Title: Proteins in conditioned medium of human glioblastoma stem-like cells (MGG4, MGG6, MGG8) (1 to 253 of 2277)

Three patient-derived glioblastoma lines were grown as neurospheres in serum-free neural stem cell medium with EGF and FGF. These stem-like cells can initiate tumours. The spheres were washed and placed in supplement-free medium for 36 hours, and the proteins released into that medium were concentrated and profiled.

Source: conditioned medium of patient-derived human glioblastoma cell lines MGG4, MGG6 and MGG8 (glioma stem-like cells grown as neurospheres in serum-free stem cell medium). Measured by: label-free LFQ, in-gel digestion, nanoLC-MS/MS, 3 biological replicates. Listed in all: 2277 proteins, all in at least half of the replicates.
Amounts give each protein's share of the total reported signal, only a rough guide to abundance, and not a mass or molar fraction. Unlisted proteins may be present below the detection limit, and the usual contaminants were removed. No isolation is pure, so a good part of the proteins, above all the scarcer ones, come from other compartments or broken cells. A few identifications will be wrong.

ENO1 (Alpha-enolase): 2.4%, annotated in: cytoplasm and cell membrane; LDHB (L-lactate dehydrogenase B chain): 2.3%, annotated in: cytoplasm and mitochondrion; ACTN4 (Alpha-actinin-4): 1.8%, annotated in: nucleus and cytoplasm; HSP90AB1 (Heat shock protein HSP 90-beta): 1.6%, annotated in: cytoplasm and melanosome; ALDOA (Fructose-bisphosphate aldolase A): 1.5%, annotated in: cytoplasm and myofibril; PGK1 (Phosphoglycerate kinase 1): 1.5%, annotated in: cytoplasm and cytosol; GAPDH (Glyceraldehyde-3-phosphate dehydrogenase): 1.3%, annotated in: cytoplasm and cytosol; TPI1 (Triosephosphate isomerase): 1.2%, annotated in: cytoplasm; PYGL (Glycogen phosphorylase, liver form): 1.2%, annotated in: cytoplasm and cytosol; ACTG1/ACTB (Actin, cytoplasmic 2): 1.1%, annotated in: cytoplasm and cytoskeleton; FASN (Fatty acid synthase): 1.1%, annotated in: cytoplasm and melanosome; FLNA (Filamin-A): 1%, annotated in: cytoplasm and cell cortex; CLTC (Clathrin heavy chain 1): 0.97%, annotated in: cytoplasmic vesicle membrane and membrane; VCP (Transitional endoplasmic reticulum ATPase): 0.93%, annotated in: cytoplasm and cytosol.
PPIA (Peptidyl-prolyl cis-trans isomerase A): 0.84%, annotated in: cytoplasm and secreted; LDHA (L-lactate dehydrogenase A chain): 0.84%, annotated in: cytoplasm; ACTN1 (Alpha-actinin-1): 0.8%, annotated in: cytoplasm and cytoskeleton; YWHAE (14-3-3 protein epsilon): 0.79%, annotated in: nucleus and cytoplasm; CSPG4 (Chondroitin sulfate proteoglycan 4): 0.77%, annotated in: cell membrane and apical cell membrane; TNC (Tenascin): 0.65%, annotated in: secreted and extracellular space; MSN (Moesin): 0.65%, annotated in: cell membrane and cytoplasm; PKM (Pyruvate kinase PKM): 0.63%, annotated in: cytoplasm and nucleus; MDH1 (Malate dehydrogenase, cytoplasmic): 0.61%, annotated in: cytoplasm and cytosol; HSPA8 (Heat shock cognate 71 kDa protein): 0.61%, annotated in: cytoplasm and melanosome; NPEPPS (Puromycin-sensitive aminopeptidase): 0.6%, annotated in: cytoplasm and cytosol; SPTAN1 (Spectrin alpha chain, non-erythrocytic 1): 0.59%, annotated in: cytoplasm and cytoskeleton; GPI (Glucose-6-phosphate isomerase): 0.58%, annotated in: cytoplasm and secreted; TLN1 (Talin-1): 0.58%, annotated in: cell projection and ruffle membrane.
TKT (Transketolase): 0.57%; HSPA4 (Heat shock 70 kDa protein 4): 0.57%, annotated in: cytoplasm; BCAN (Brevican core protein): 0.54%, annotated in: secreted and extracellular space; PGAM1 (Phosphoglycerate mutase 1): 0.54%; FN1 (Fibronectin): 0.53%, annotated in: secreted and extracellular space; LGALS3BP (Galectin-3-binding protein): 0.53%, annotated in: secreted and extracellular space; EEF2 (Elongation factor 2): 0.52%, annotated in: cytoplasm and nucleus; FLNB (Filamin-B): 0.52%, annotated in: cytoplasm and cell cortex; HSP90AA1 (Heat shock protein HSP 90-alpha): 0.51%, annotated in: nucleus and cytoplasm; PSAT1 (Phosphoserine aminotransferase): 0.47%; PRDX1 (Peroxiredoxin-1): 0.45%, annotated in: cytoplasm and melanosome; PGD (6-phosphogluconate dehydrogenase, decarboxylating): 0.45%, annotated in: cytoplasm; CKB (Creatine kinase B-type): 0.45%, annotated in: cytoplasm and cytosol; GDI2 (Rab GDP dissociation inhibitor beta): 0.44%, annotated in: cytoplasm and membrane.
DYNC1H1 (Cytoplasmic dynein 1 heavy chain 1): 0.44%, annotated in: cytoplasm and cytoskeleton; PFN1 (Profilin-1): 0.43%, annotated in: cytoplasm and cytoskeleton; UBA1 (Ubiquitin-like modifier-activating enzyme 1): 0.42%, annotated in: cytoplasm and mitochondrion; PDIA3 (Protein disulfide-isomerase A3): 0.42%, annotated in: endoplasmic reticulum and melanosome; NME1 (Nucleoside diphosphate kinase A): 0.42%, annotated in: cytoplasm and nucleus; FSCN1 (Fascin): 0.42%, annotated in: cytoplasm and cytosol; SERPINF1 (Pigment epithelium-derived factor): 0.41%, annotated in: secreted and melanosome; PFAS (Phosphoribosylformylglycinamidine synthase): 0.41%, annotated in: cytoplasm; TUBB5 (Tubulin beta-5 chain): 0.41%, annotated in: cytoplasm and cytoskeleton; IQGAP1 (Ras GTPase-activating-like protein IQGAP1): 0.4%, annotated in: cell membrane and nucleus; MYH9 (Myosin-9): 0.39%, annotated in: cytoplasm and cytoskeleton; SPTBN1 (Spectrin beta chain, non-erythrocytic 1): 0.38%, annotated in: cytoplasm and cytoskeleton; PLOD3 (Multifunctional procollagen lysine hydroxylase and glycosyltransferase LH3): 0.38%, annotated in: rough endoplasmic reticulum and endoplasmic reticulum; TUBA1B (Tubulin alpha-1B chain): 0.35%, annotated in: cytoplasm and cytoskeleton.
K7X9H3: 0.34%; FREM2 (FRAS1-related extracellular matrix protein 2): 0.33%, annotated in: cell membrane; LAMC1 (Laminin subunit gamma-1): 0.33%, annotated in: secreted and extracellular space; LAMA4 (Laminin subunit alpha-4): 0.33%, annotated in: secreted and extracellular space; GSN (Gelsolin): 0.32%, annotated in: cytoplasm and cytoskeleton; PYGB (Glycogen phosphorylase, brain form): 0.32%; PEBP1 (Phosphatidylethanolamine-binding protein 1): 0.31%, annotated in: cytoplasm; CFL1 (Cofilin-1): 0.31%, annotated in: nucleus and cytoplasm; NCL (Nucleolin): 0.31%, annotated in: nucleus and nucleolus; DDB1 (DNA damage-binding protein 1): 0.31%, annotated in: cytoplasm and nucleus; IPO5 (Importin-5): 0.3%, annotated in: cytoplasm and nucleus; KPNB1 (Importin subunit beta-1): 0.3%, annotated in: cytoplasm and nucleus; MDH2 (Malate dehydrogenase, mitochondrial): 0.3%, annotated in: mitochondrion; YWHAZ (14-3-3 protein zeta/delta): 0.3%, annotated in: cytoplasm and melanosome.
ACLY (ATP-citrate synthase): 0.3%, annotated in: cytoplasm and cytosol; HNRNPA2B1 (Heterogeneous nuclear ribonucleoproteins A2/B1): 0.29%, annotated in: nucleus and nucleoplasm; PLEC (Plectin): 0.29%, annotated in: cytoplasm and cytoskeleton; ALDOC (Fructose-bisphosphate aldolase C): 0.28%; TALDO1 (Transaldolase): 0.28%, annotated in: nucleus and cytoplasm; NUMA1 (Nuclear mitotic apparatus protein 1): 0.28%, annotated in: nucleus and nucleoplasm; VCL (Vinculin): 0.28%, annotated in: cell membrane and cell junction; K7XY89: 0.27%; PRPF19 (Pre-mRNA-processing factor 19): 0.27%, annotated in: nucleus and nucleoplasm; FABP7 (Fatty acid-binding protein, brain): 0.26%, annotated in: cytoplasm; YWHAG (14-3-3 protein gamma): 0.26%, annotated in: cytoplasm and cytosol; PPIB (Peptidyl-prolyl cis-trans isomerase B): 0.25%, annotated in: virion and endoplasmic reticulum; GOT1 (Aspartate aminotransferase, cytoplasmic): 0.25%, annotated in: cytoplasm; LAMB1 (Laminin subunit beta-1): 0.24%, annotated in: secreted and extracellular space.
HNRNPA1 (Heterogeneous nuclear ribonucleoprotein A1): 0.24%, annotated in: nucleus and cytoplasm; PARP1 (Poly [ADP-ribose] polymerase 1): 0.24%, annotated in: chromosome and nucleus; HSPA5 (Endoplasmic reticulum chaperone BiP): 0.24%, annotated in: endoplasmic reticulum and melanosome; PDIA4 (Protein disulfide-isomerase A4): 0.23%, annotated in: endoplasmic reticulum and melanosome; NME2/NME2P1 (Nucleoside diphosphate kinase B): 0.22%, annotated in: cytoplasm and cell projection; SPARC (SPARC): 0.22%, annotated in: secreted and extracellular space; APEX1 (DNA repair nuclease/redox regulator APEX1): 0.22%, annotated in: nucleus and nucleolus; XRCC5 (X-ray repair cross-complementing protein 5): 0.22%, annotated in: nucleus and nucleolus; LMNA (Prelamin-A/C): 0.22%, annotated in: nucleus and nucleoplasm; PNP (Purine nucleoside phosphorylase): 0.21%, annotated in: cytoplasm; XRCC6 (X-ray repair cross-complementing protein 6): 0.21%, annotated in: nucleus and chromosome; ENPP2 (Autotaxin): 0.21%, annotated in: secreted; ARHGDIA (Rho GDP-dissociation inhibitor 1): 0.21%, annotated in: cytoplasm; TPP2 (Tripeptidyl-peptidase 2): 0.2%, annotated in: cytoplasm and nucleus.
APP (Amyloid-beta precursor protein): 0.2%, annotated in: cell membrane and membrane; TXNRD1 (Thioredoxin reductase 1, cytoplasmic): 0.2%, annotated in: cytoplasm and nucleus; VIM (Vimentin): 0.2%, annotated in: cytoplasm and cytoskeleton; COL6A1 (Collagen alpha-1(VI) chain): 0.2%, annotated in: secreted and extracellular space; TFRC (Transferrin receptor protein 1): 0.2%, annotated in: cell membrane and melanosome; TPR (Nucleoprotein TPR): 0.19%, annotated in: nucleus and nuclear pore complex; EEF1A1 (Elongation factor 1-alpha 1): 0.19%, annotated in: cytoplasm and nucleus; LCP1 (Plastin-2): 0.19%, annotated in: cytoplasm and cytoskeleton; UGP2 (UTP--glucose-1-phosphate uridylyltransferase): 0.19%, annotated in: cytoplasm; AHCY (Adenosylhomocysteinase): 0.19%, annotated in: cytoplasm and melanosome; K7XA69: 0.19%; CAND1 (Cullin-associated NEDD8-dissociated protein 1): 0.19%, annotated in: cytoplasm and nucleus; K7X9I5: 0.18%; GLO1 (Lactoylglutathione lyase): 0.17%.
TSN (Translin): 0.17%, annotated in: cytoplasm and nucleus; GSR (Glutathione reductase, mitochondrial): 0.17%, annotated in: mitochondrion and cytoplasm; CCT2 (T-complex protein 1 subunit beta): 0.17%, annotated in: cytoplasm; HSP90B1 (Endoplasmin): 0.17%, annotated in: endoplasmic reticulum and sarcoplasmic reticulum lumen; CNDP2 (Cytosolic non-specific dipeptidase): 0.17%, annotated in: cytoplasm; EEF1G (Elongation factor 1-gamma): 0.17%; PSMA7 (Proteasome subunit alpha type-7): 0.17%, annotated in: cytoplasm and nucleus; CSE1L (Exportin-2): 0.17%, annotated in: cytoplasm and nucleus; FDPS (Farnesyl pyrophosphate synthase): 0.17%, annotated in: cytoplasm; UCHL1 (Ubiquitin carboxyl-terminal hydrolase isozyme L1): 0.17%, annotated in: cytoplasm and endoplasmic reticulum; WDR1 (WD repeat-containing protein 1): 0.17%, annotated in: cytoplasm and cytoskeleton; NAMPT (Nicotinamide phosphoribosyltransferase): 0.16%, annotated in: nucleus and cytoplasm; E0TK02: 0.16%; TIMP2 (Metalloproteinase inhibitor 2): 0.16%, annotated in: secreted.
IDH1 (Isocitrate dehydrogenase [NADP] cytoplasmic): 0.16%, annotated in: cytoplasm and cytosol; RAN (GTP-binding nuclear protein Ran): 0.16%, annotated in: nucleus and cytoplasm; SET (Protein SET): 0.16%, annotated in: cytoplasm and cytosol; SF3B3 (Splicing factor 3B subunit 3): 0.16%, annotated in: nucleus; GART (Trifunctional purine biosynthetic protein adenosine-3): 0.15%; XPO1 (Exportin-1): 0.15%, annotated in: cytoplasm and nucleus; CALR (Calreticulin): 0.15%, annotated in: endoplasmic reticulum and cytoplasm; NPM1 (Nucleophosmin): 0.15%, annotated in: nucleus and nucleolus; MAP1B (Microtubule-associated protein 1B): 0.15%, annotated in: cytoplasm and cytoskeleton; NASP (Nuclear autoantigenic sperm protein): 0.15%, annotated in: cytoplasm and nucleus; HSPD1 (60 kDa heat shock protein, mitochondrial): 0.15%, annotated in: mitochondrion; PSMB5 (Proteasome subunit beta type-5): 0.15%, annotated in: cytoplasm and nucleus; CPXM1 (Probable carboxypeptidase X1): 0.15%, annotated in: secreted; PRDX6 (Peroxiredoxin-6): 0.14%, annotated in: cytoplasm and lysosome.
HSPA1B/HSPA1A (Heat shock 70 kDa protein 1B): 0.14%, annotated in: cytoplasm and cytoskeleton; TCERG1 (Transcription elongation regulator 1): 0.14%, annotated in: nucleus; PSMA1 (Proteasome subunit alpha type-1): 0.14%, annotated in: cytoplasm and nucleus; GNPDA1 (Glucosamine-6-phosphate deaminase 1): 0.14%, annotated in: cytoplasm; C3 (Complement C3): 0.14%, annotated in: secreted and cell surface; PSMA2 (Proteasome subunit alpha type-2): 0.14%, annotated in: cytoplasm and nucleus; CLSTN1 (Calsyntenin-1): 0.14%, annotated in: postsynaptic cell membrane and endoplasmic reticulum; SUMO2 (Small ubiquitin-related modifier 2): 0.14%, annotated in: nucleus and pml body; RBBP4 (Histone-binding protein RBBP4): 0.13%, annotated in: nucleus and chromosome; CALU (Calumenin): 0.13%, annotated in: endoplasmic reticulum and Golgi; MTHFD1 (C-1-tetrahydrofolate synthase, cytoplasmic): 0.13%, annotated in: cytoplasm; EEA1 (Early endosome antigen 1): 0.13%, annotated in: cytoplasm and early endosome membrane; AIFM1 (Apoptosis-inducing factor 1, mitochondrial): 0.13%, annotated in: mitochondrion and cytoplasm; LMNB1 (Lamin-B1): 0.13%, annotated in: nucleus.
ACAT2 (Acetyl-CoA acetyltransferase, cytosolic): 0.13%, annotated in: cytoplasm and cytosol; SOD3 (Extracellular superoxide dismutase [Cu-Zn]): 0.13%, annotated in: secreted and extracellular space; P4HB (Protein disulfide-isomerase): 0.13%, annotated in: endoplasmic reticulum and melanosome; ILF3 (Interleukin enhancer-binding factor 3): 0.13%, annotated in: nucleus and nucleolus; ENO2 (Gamma-enolase): 0.13%, annotated in: cytoplasm and cell membrane; PRDX2 (Peroxiredoxin-2): 0.12%, annotated in: cytoplasm; ADSL (Adenylosuccinate lyase): 0.12%; SNRNP200 (U5 small nuclear ribonucleoprotein 200 kDa helicase): 0.12%, annotated in: nucleus; PA2G4 (Proliferation-associated protein 2G4): 0.12%, annotated in: cytoplasm and nucleus; EIF5A (Eukaryotic translation initiation factor 5A-1): 0.12%, annotated in: cytoplasm and nucleus; COL11A1 (Collagen alpha-1(XI) chain): 0.12%, annotated in: secreted and extracellular space; DPYSL2 (Dihydropyrimidinase-related protein 2): 0.12%, annotated in: cytoplasm and cytosol; ACO1 (Cytoplasmic aconitate hydratase): 0.12%, annotated in: cytoplasm and cytosol; CYCS (Cytochrome c): 0.12%, annotated in: mitochondrion.
HIST1H4A (Histone H4): 0.12%, annotated in: nucleus and chromosome; PREP (Prolyl endopeptidase): 0.12%, annotated in: cytoplasm; AARS1 (Alanine--tRNA ligase, cytoplasmic): 0.12%, annotated in: cytoplasm and nucleus; HDGF (Hepatoma-derived growth factor): 0.12%, annotated in: nucleus and cytoplasm; ANP32B (Acidic leucine-rich nuclear phosphoprotein 32 family member B): 0.12%, annotated in: nucleus and cytoplasm; CSTB (Cystatin-B): 0.12%, annotated in: cytoplasm and nucleus; GOT2 (Aspartate aminotransferase, mitochondrial): 0.12%, annotated in: mitochondrion and cell membrane; SSB (Lupus La protein): 0.12%, annotated in: nucleus; WARS1 (Tryptophan--tRNA ligase, cytoplasmic): 0.12%, annotated in: cytoplasm; HMCN1 (Hemicentin-1): 0.12%, found in 2 of 3, annotated in: secreted and extracellular space; AGRN (Agrin): 0.12%, annotated in: secreted and extracellular space; ACO2 (Aconitate hydratase, mitochondrial): 0.12%, annotated in: mitochondrion; SERPINA3 (Alpha-1-antichymotrypsin): 0.12%, annotated in: secreted; GSS (Glutathione synthetase): 0.11%.
SND1 (Staphylococcal nuclease domain-containing protein 1): 0.11%, annotated in: cytoplasm and nucleus; EIF4A1 (Eukaryotic initiation factor 4A-I): 0.11%, annotated in: cytoplasm and perinuclear region; GANAB (Neutral alpha-glucosidase AB): 0.11%, annotated in: endoplasmic reticulum and Golgi; UBA2 (SUMO-activating enzyme subunit 2): 0.11%, annotated in: cytoplasm and nucleus; ILF2 (Interleukin enhancer-binding factor 2): 0.11%, annotated in: nucleus and nucleolus; TPM4 (Tropomyosin alpha-4 chain): 0.11%, annotated in: cytoplasm and cytoskeleton; GLOD4 (Glyoxalase domain-containing protein 4): 0.11%, annotated in: mitochondrion; HSPG2 (Basement membrane-specific heparan sulfate proteoglycan core protein): 0.11%, annotated in: secreted and extracellular space; PSMB1 (Proteasome subunit beta type-1): 0.11%, annotated in: cytoplasm and nucleus; UBA52/RPS27A/UBB/… (Ubiquitin-ribosomal protein eL40 fusion protein): 0.11%, annotated in: cytoplasm and nucleus; DPP3 (Dipeptidyl peptidase 3): 0.11%, annotated in: cytoplasm and cytosol; HPRT1 (Hypoxanthine-guanine phosphoribosyltransferase): 0.11%, annotated in: cytoplasm; LTA4H (Leukotriene A-4 hydrolase): 0.11%, annotated in: cytoplasm; GSTP1 (Glutathione S-transferase P): 0.11%, annotated in: cytoplasm and mitochondrion.
ATIC (Bifunctional purine biosynthesis protein ATIC): 0.11%, annotated in: cytoplasm and cytosol; CAD (Multifunctional protein CAD): 0.11%, annotated in: cytoplasm and nucleus; K7X8S8: 0.11%; UGGT1 (UDP-glucose:glycoprotein glucosyltransferase 1): 0.11%, annotated in: endoplasmic reticulum; PSMA6 (Proteasome subunit alpha type-6): 0.11%, annotated in: cytoplasm and nucleus; CKMT1A (Creatine kinase U-type, mitochondrial): 0.11%, annotated in: mitochondrion; TARS1 (Threonine--tRNA ligase 1, cytoplasmic): 0.11%, annotated in: cytoplasm; K7X371: 0.1%; G6PD (Glucose-6-phosphate 1-dehydrogenase): 0.1%, annotated in: cytoplasm and cytosol; K7X9Y1: 0.1%; AZGP1 (Zinc-alpha-2-glycoprotein): 0.1%, annotated in: secreted; AK1 (Adenylate kinase isoenzyme 1): 0.1%, annotated in: cytoplasm; GARS1 (Glycine--tRNA ligase): 0.1%, annotated in: cytoplasm and cell projection; PCOLCE (Procollagen C-endopeptidase enhancer 1): 0.1%, annotated in: secreted.
PTBP1 (Polypyrimidine tract-binding protein 1): 0.1%, annotated in: nucleus; PDIA6 (Protein disulfide-isomerase A6): 0.1%, annotated in: endoplasmic reticulum and cell membrane; AKR1B1 (Aldo-keto reductase family 1 member B1): 0.1%, annotated in: cytoplasm; COTL1 (Coactosin-like protein): 0.099%, annotated in: cytoplasm and cytoskeleton; OLA1 (Obg-like ATPase 1): 0.097%, annotated in: cytoplasm and nucleus; CALM (Calmodulin): 0.097%, annotated in: cytoplasm and cytoskeleton; CCT8 (T-complex protein 1 subunit theta): 0.097%, annotated in: cytoplasm and cytoskeleton; IARS1 (Isoleucine--tRNA ligase, cytoplasmic): 0.096%, annotated in: cytoplasm and cytosol; SORD (Sorbitol dehydrogenase): 0.096%, annotated in: mitochondrion and cell projection; PARK7 (Parkinson disease protein 7): 0.095%, annotated in: cell membrane and cytoplasm; SEPTIN2 (Septin-2): 0.095%, annotated in: cytoplasm and cytoskeleton; KTN1 (Kinectin): 0.095%, annotated in: endoplasmic reticulum; APEH (Acylamino-acid-releasing enzyme): 0.095%, annotated in: cytoplasm; FAH (Fumarylacetoacetase): 0.094%.
EIF3B (Eukaryotic translation initiation factor 3 subunit B): 0.092%, annotated in: cytoplasm and stress granule; K7XYE7: 0.091%; NRP2 (Neuropilin-2): 0.091%, annotated in: membrane and secreted; K7X254: 0.09%; PGLS (6-phosphogluconolactonase): 0.089%, annotated in: cytoplasm; DDAH1 (N(G),N(G)-dimethylarginine dimethylaminohydrolase 1): 0.089%; PSMB4 (Proteasome subunit beta type-4): 0.086%, annotated in: cytoplasm and nucleus; EPRS1 (Bifunctional glutamate/proline--tRNA ligase): 0.086%, annotated in: cytoplasm and cytosol; IPO9 (Importin-9): 0.085%, annotated in: cytoplasm and nucleus; DDX39B (Spliceosome RNA helicase DDX39B): 0.085%, annotated in: nucleus and cytoplasm; SYNCRIP (Heterogeneous nuclear ribonucleoprotein Q): 0.085%, annotated in: cytoplasm and microsome; TCP1 (T-complex protein 1 subunit alpha): 0.084%, annotated in: cytoplasm and cytosol; HNRNPD (Heterogeneous nuclear ribonucleoprotein D0): 0.084%, annotated in: nucleus and cytoplasm; SEPTIN7 (Septin-7): 0.084%, annotated in: cytoplasm and chromosome.
QSOX1 (Sulfhydryl oxidase 1): 0.083%, annotated in: Golgi and secreted; B2M (Beta-2-microglobulin): 0.083%, annotated in: secreted and cell surface; ST13/ST13P5 (Hsc70-interacting protein): 0.082%, annotated in: cytoplasm; PSMA5 (Proteasome subunit alpha type-5): 0.082%, annotated in: cytoplasm and nucleus; CCT7 (T-complex protein 1 subunit eta): 0.082%, annotated in: cytoplasm; CCT4 (T-complex protein 1 subunit delta): 0.081%, annotated in: cytoplasm and melanosome; MCM2 (DNA replication licensing factor MCM2): 0.079%, annotated in: nucleus and chromosome; PSMD2 (26S proteasome non-ATPase regulatory subunit 2): 0.079%; PAICS (Bifunctional phosphoribosylaminoimidazole carboxylase/phosphoribosylaminoimidazole succinocarboxamide synthetase): 0.079%; GDI1 (Rab GDP dissociation inhibitor alpha): 0.078%, annotated in: cytoplasm and Golgi; NID1 (Nidogen-1): 0.078%, annotated in: secreted and extracellular space; ACAN (Aggrecan core protein): 0.078%, annotated in: secreted and extracellular space; CST3 (Cystatin-C): 0.077%, annotated in: secreted; MARCKS (Myristoylated alanine-rich C-kinase substrate): 0.077%, annotated in: cell membrane and cytoplasm.
SERPINE2 (Glia-derived nexin): 0.076%, annotated in: secreted and extracellular space.

Glycolytic enzymes (ENO1, LDHB, ALDOA, PGK1, GAPDH, TPI1), chaperones and cytoskeletal proteins lead the list, which suggests that much of the protein in neurosphere medium comes from cell release or lysis rather than classical secretion. Brain extracellular matrix components are also prominent, including the proteoglycans CSPG4 and brevican and the glycoprotein tenascin. Values are each protein's share of the total measured signal, not absolute amounts.